== DGKI Diacylglycerol kinase iota in Homo sapiens ==

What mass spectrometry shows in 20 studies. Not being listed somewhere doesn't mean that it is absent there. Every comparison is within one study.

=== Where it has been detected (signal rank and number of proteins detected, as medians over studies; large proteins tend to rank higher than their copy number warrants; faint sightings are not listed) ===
* prefrontal cortex: no. 2200 of 8500 (1 study)
* NT2-D1 cells: no. 2100 of 4800 (1 study)
* motor cortex: no. 1800 of 3000 (1 study)
* cerebral cortex: no. 2500 of 5600 (1 study)
* hippocampal graft (Homo sapiens with Mus musculus): no. 3500 of 7600 (1 study)
* cerebral organoids: no. 3200 of 6100 (1 study)
* blood platelets: no. 2700 of 4100 (1 study)
* white matter: no. 3500 of 6900 (1 study)
* temporal cortex: no. 3100 of 5300 (1 study)
* iPSC-derived neurons: no. 3900 of 7400 (2 studies, 3700 to 4000)
* hippocampus: no. 3500 of 5300 (1 study)
* CA1 region of hippocampus: no. 3700 of 5300 (1 study)
* iPSC-derived dopaminergic neurons: no. 5100 of 8800 (1 study)

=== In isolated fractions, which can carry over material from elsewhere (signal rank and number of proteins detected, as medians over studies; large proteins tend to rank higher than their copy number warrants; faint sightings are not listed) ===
* angular gyrus, sarkosyl-insoluble fraction: no. 1400 of 7500 (1 study)

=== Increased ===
* 10-week cortical organoids differentiated from human induced pluripotent stem cells vs human induced pluripotent stem cells (UCLiOO017-A-1 line); cortical organoids (IDMA medium) vs undifferentiated iPSCs: quantified only in IDMA organoid (n=3)
* 10-week cortical organoids differentiated from human induced pluripotent stem cells vs human induced pluripotent stem cells (UCLiOO017-A-1 line); cortical organoids (BrainPhys medium) vs undifferentiated iPSCs: quantified only in BrainPhys organoid (n=3)
* human hiPSC-derived Ngn2-induced neurons vs human hiPSCs; Ngn2-induced neurons (18 days) vs hiPSCs: 12-fold (n=2)
* human iPSC-derived NGN2-induced glial-free excitatory neurons (igNeurons) differentiated from iPSCs; 9 days of differentiation vs undifferentiated iPSCs: quantified only in Day 9 (n=3)
* human iPSC-derived NGN2-induced glial-free excitatory neurons (igNeurons) differentiated from iPSCs; day 40 neurons vs undifferentiated iPSCs: quantified only in Day 40 (n=3)
* human KOLF2.1J iPSCs differentiated into neurons in culture; day 14 of neuronal differentiation vs undifferentiated iPSCs: 1.7-fold (n=5)
* human KOLF2.1J iPSCs differentiated into neurons in culture; day 21 of neuronal differentiation vs undifferentiated iPSCs: 2-fold (n=5)
* human KOLF2.1J iPSCs differentiated into neurons in culture; day 28 of neuronal differentiation vs undifferentiated iPSCs: 1.9-fold (n=5)
* primary human kidney proximal tubular epithelial cells (hTECs) expanded in culture; TGF-β for 48 h (samples labelled tgfb_1ug) vs untreated: 1.3-fold (n=3)
* primary human kidney proximal tubular epithelial cells (hTECs) expanded in culture; TGF-β for 48 h (samples labelled tgfb_2ug) vs untreated: 1.3-fold (n=3)

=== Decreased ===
* total lysate of human IMR90 lung fibroblasts; replicative senescent vs proliferative: quantified only in Proliferative (n=4)
* proliferative early-passage human IMR90 lung fibroblasts; DMAG-17 (3 days) vs untreated: 2.3-fold (n=3)
* human IMR90 lung fibroblasts; replicative senescent vs proliferative cells: 2.7-fold (n=4)
* human IMR90 lung fibroblasts; replicative senescence vs proliferative cells: quantified only in Proliferative (n=4)
* human IMR90 lung fibroblasts; replicative senescence vs proliferative: 2-fold (n=4)
* human IMR90 lung fibroblasts; replicative senescence vs proliferative, both treated with 8 uM Bortezomib for 4 h: 2.1-fold (n=4)
* post-mortem middle temporal lobe grey matter from human donors; early-onset Alzheimer's disease vs age-matched cognitively unimpaired younger controls: 1.6-fold (n=11)

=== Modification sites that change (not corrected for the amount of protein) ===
* S710 phosphorylation (O75912): human cardiac myocytes (HCM) in culture; 10% serum (10 min) vs untreated: 7-fold higher (n=4)